## CTHT_0067720, Calcineurin subunit B in Chaetomium thermophilum

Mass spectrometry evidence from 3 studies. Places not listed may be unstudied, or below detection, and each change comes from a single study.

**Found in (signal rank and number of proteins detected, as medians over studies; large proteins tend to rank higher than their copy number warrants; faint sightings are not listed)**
cultured cells; rank 1600 of 5000 (1 study)
mycelium; rank 1500 of 3700 (1 study)

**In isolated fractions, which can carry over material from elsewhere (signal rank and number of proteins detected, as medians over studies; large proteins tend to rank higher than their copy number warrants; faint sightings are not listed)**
cultured cells, high-molecular-weight SEC fractions; rank 290 of 3000 (1 study)